**Sdhaf3 Succinate dehydrogenase assembly factor 3, mitochondrial, Drosophila melanogaster**

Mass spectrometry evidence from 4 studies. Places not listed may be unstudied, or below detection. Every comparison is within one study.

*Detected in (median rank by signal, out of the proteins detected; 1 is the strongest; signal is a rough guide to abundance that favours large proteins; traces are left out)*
- larva	no. 1900 of 5100 (2 studies, 940 to 2900)
- testis	no. 2200 of 5700 (1 study)
- prepupa	no. 2700 of 6900 (1 study)

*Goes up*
- Fl(2)d knockdown vs lacZ control knockdown, in Drosophila S2R+ cells: 3-fold (n=4)